**Golt1a (Vesicle transport protein GOT1A), Mus musculus**

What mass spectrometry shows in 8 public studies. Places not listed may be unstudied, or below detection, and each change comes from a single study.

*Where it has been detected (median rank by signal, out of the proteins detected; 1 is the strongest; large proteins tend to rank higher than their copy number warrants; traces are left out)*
* intestine | no. 4800 of 7800 (2 studies, 4500 to 5100)
* hepatocytes | no. 5100 of 7700 (2 studies)

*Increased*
* kidney of C57BL/6J mice; 4 weeks vs 1 week of age: 1.6× (n=10)
* liver of mice; Coasy ASO vs control ASO, both on CDAHFD: 1.5× (n=6)

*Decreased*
* liver of mice fed a choline-deficient, L-amino acid-defined, high-fat diet; CGI-58 ASO vs control ASO, both on CDAHFD: 1.7× (n=6)
* livers of adult female mice after 24 h fasting; hepatocyte Tsc1 knockout with RagA GTP vs wild type: 1.4× (n=4)

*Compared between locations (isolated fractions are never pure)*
* Mus musculus; villi vs crypts, both pair-fed: 3.4× higher (n=7)